pgi (Glucose-6-phosphate isomerase) in Mycobacterium tuberculosis

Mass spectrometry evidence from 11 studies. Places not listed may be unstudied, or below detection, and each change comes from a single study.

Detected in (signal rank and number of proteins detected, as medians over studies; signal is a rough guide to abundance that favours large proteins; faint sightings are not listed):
* cultured cells: no. 360 of 2100 (10 studies, middle half 190 to 490)

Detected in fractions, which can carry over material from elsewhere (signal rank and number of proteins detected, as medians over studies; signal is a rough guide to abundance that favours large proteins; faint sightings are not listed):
* cultured cells, culture medium: no. 160 of 730 (1 study)

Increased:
* zinc-limited vs zinc-replete medium, in Mycobacterium tuberculosis H37Rv cultures in Sauton's medium: 2.7-fold (n=3)
* acid stress pH 4.5 vs pH 6.5, in culture filtrate of Mycobacterium tuberculosis clinical isolate S169 cultures: 1.6-fold (n=3)